TBC1D25 – TBC1 domain family member 25 in Homo sapiens [Q3MII6]

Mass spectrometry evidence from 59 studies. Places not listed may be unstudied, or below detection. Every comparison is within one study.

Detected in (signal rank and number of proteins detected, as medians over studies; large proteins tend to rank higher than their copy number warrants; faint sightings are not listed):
- urinary bladder: #320 of 1600 (1 study)
- testis: #670 of 2000 (1 study)
- lentoid bodies: #1900 of 8700 (1 study)
- decidua: #1100 of 1900 (1 study)
- heart left ventricle: #2900 of 5500 (1 study)
- cerebral cortex: #2900 of 5500 (1 study)
- NCI-H1975 cells: #3600 of 7900 (1 study)
- HAP1 cells: #3900 of 8300 (2 studies, 2800 to 4900)
- A549 cells: #4200 of 8600 (2 studies, 2500 to 5900)
- PC-3 cells: #4400 of 9000 (1 study)
- pancreatic cancer cells: #3900 of 6300 (1 study)
- K562 cells: #4300 of 7500 (1 study)
- Jurkat cells: #4400 of 7600 (2 studies, 4000 to 4800)
- glioma stem cells: #4200 of 7000 (1 study)
- SK-MEL-2 cells: #4500 of 8000 (1 study)
- NCI-H929 cells: #4700 of 8500 (1 study)
- BT-549 cells: #4400 of 7200 (2 studies, 4000 to 4700)
- SK-MEL-147 cells: #4600 of 8000 (1 study)
- HMC3 cells: #4700 of 8200 (1 study)
- MCF7 cells: #4800 of 7800 (1 study)
- A431 cells: #4900 of 7900 (1 study)
- GAMG cells: #4800 of 7400 (1 study)
- MDA-MB-231 cells: #5500 of 9300 (2 studies, 5200 to 5900)
- BLM cells: #5100 of 7700 (1 study)
- OPM-2 cells: #5200 of 8100 (1 study)
- PANC-1 cells: #5200 of 7800 (1 study)
- lymphoma cell lines: #5600 of 9100 (1 study)
- HEK293T cells: #5300 of 8100 (3 studies, 4900 to 6700)
- MCF7 and T47D cells: #5200 of 7400 (1 study)
- Huh7 cells: #6300 of 11000 (1 study)
- JJN-3 cells: #5500 of 8400 (1 study)
- D283 Med cells: #5900 of 9600 (1 study)
- LNCaP cells: #5700 of 8800 (1 study)
- NCI-H660 cells: #5900 of 9500 (1 study)
- mammary xenograft tumor (Homo sapiens with Mus musculus): #5600 of 8300 (1 study)
- HEK293 Flp-In cells: #5800 of 8400 (1 study)
- COR-L24 cells: #5900 of 8500 (1 study)
- prefrontal cortex: #5900 of 8500 (1 study)
- LS180 cells: #6700 of 11000 (1 study)
- HEK293 cells: #6700 of 11000 (1 study)
- SH-SY5Y cells: #6300 of 9400 (1 study)
- 1321N1 cells: #7200 of 11000 (1 study)
- HCT116 cells: #7500 of 11000 (1 study)

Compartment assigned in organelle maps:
- cytosol: NCI-H727 cells, HEK293 cells
- cytosol, including cytoskeleton: HCC827 cells

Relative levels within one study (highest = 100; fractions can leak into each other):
- BT-549 cells 100, SK-BR-3 cells 65, HCC1954 cells 59, LCC2 cells 51, down to HCC1187 cells 41
- MDA-MB-157 cells 100, SUM149PT cells 65, T47D cells 61, BT-20 cells 59, down to HCC38 cells 39
- BT-549 cells 100, MDA-MB-231 cells 61, HCC2157 cells 56, MDA-MB-468 cells 54, down to HCC1599 cells 47
- NCI-H1975 cells 100, Jurkat cells 71, SK-MEL-2 cells 59, K562 cells 56, down to NCI-H2030 cells 25

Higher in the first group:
- human 1BR3-hTERT immortalized fibroblasts; 6 Gy irradiation (48 h) vs untreated, in PBRM1 knockout cells: 1.5x (n=2)
- human acute myeloid leukaemia cells; TGS1 knockdown vs control shRNA: quantified only in TGS1 knockdown (n=3)
- primary B cells isolated from human peripheral blood and cultured; EBV infection (2 days) vs uninfected: 1.3x (n=3)
- human HEK293 cells; ATP5F1B knockout vs wild type: quantified only in ATP5F1B KO (n=3)
- human hiPSC-derived Ngn2-induced neurons vs human hiPSCs; Ngn2-induced neurons (18 days) vs hiPSCs: 6.4x (n=2)
- H9 human embryonic stem cells differentiating into induced neurons by NGN2 induction; day 2 vs day 0 of neuronal differentiation: 1.4x (n=2)
- day-12 induced neurons derived from human H9 embryonic stem cells; ATG12 knockout vs wild type: 1.7x (n=3)
- human H9 embryonic stem cell-derived induced neurons at day 20 of differentiation; ATG12 knockout vs wild type: 2.8x (n=4)
- human iPSC-derived cells carrying doxycycline-inducible NGN2, cultured feeder-free; day 7 of neuronal induction vs undifferentiated iPSCs: 3.5x (n=3)
- human iPSC-derived cells carrying doxycycline-inducible NGN2, cultured feeder-free; day 14 of neuronal induction vs undifferentiated iPSCs: 4.2x (n=3)
- human MCF7 breast cancer cells; long-term estrogen-deprived (LTED) cells in their own estrogen-free medium vs parental cells in normal medium: 1.5x (n=3)
- human pancreatic ductal adenocarcinoma cells; JWJ-01-306 (5 days) vs DMSO: 1.7x (n=3)
- formalin-fixed paraffin-embedded testis biopsies from men with azoospermia; Sertoli cell only syndrome vs obstructive azoospermia with normal spermatogenesis: 2.5x (n=9)

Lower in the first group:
- patient-derived GNS166 glioma stem cells cultured as adherent neural stem cell cultures; 5 µM FRB44 vs untreated: 2.1x (n=4)
- patient-derived GNS166 glioma stem cells cultured as adherent neural stem cell cultures; 5 µM FRB56 vs untreated: 1.8x (n=4)
- human HCC827 lung adenocarcinoma cells; gefitinib-resistant HCC827/GR vs parental HCC827: 2.2x (n=3)
- left ventricular myocardium of adult women; non-peripartum cardiomyopathy vs healthy donors: 1.4x (n=4)
- human HEK293T cells; miR-34a vs negative control siRNA: 1.3x (n=5)
- H9 human embryonic stem cells differentiating into induced neurons by NGN2 induction; day 4 vs day 0 of neuronal differentiation: 1.4x (n=2)
- H9 human embryonic stem cells differentiating into induced neurons by NGN2 induction; day 6 vs day 0 of neuronal differentiation: 1.5x (n=2)
- human MEL202 uveal melanoma cells with SF3B1 R625G mutation; talazoparib (50 nM, 48 h) vs DMSO: 1.3x (n=3)
- human SH-SY5Y neuroblastoma cells; differentiation for 10 days vs undifferentiated, wild type: 2.3x (n=3)
- PMA-differentiated human THP-1 macrophages; MVA infection (12 h) vs mock-infected (12 h): 1.4x (n=2)

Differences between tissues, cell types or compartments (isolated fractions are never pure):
- Homo sapiens CD4+ T cells; nucleus vs cytosol, resting cells: 2.8x lower (n=3)
- Homo sapiens CD4+ T cells; membrane/organelle fraction vs cytosol, resting cells: 2.1x lower (n=3)

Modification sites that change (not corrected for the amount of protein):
- S140 phosphorylation (Q3MII6): washed blood platelets from healthy adult volunteers; CRP-XL (10 µg/ml, 5 min) vs resting: 2.4x higher (n=5)
- S506 phosphorylation (Q3MII6): human retinal pigment epithelial cells; okadaic acid vs untreated: 1.4x higher (n=3)
- S506 phosphorylation (Q3MII6): human SW837 colorectal cancer cells; MRTX1257 (72 h) vs DMSO: 1.3x lower (n=4)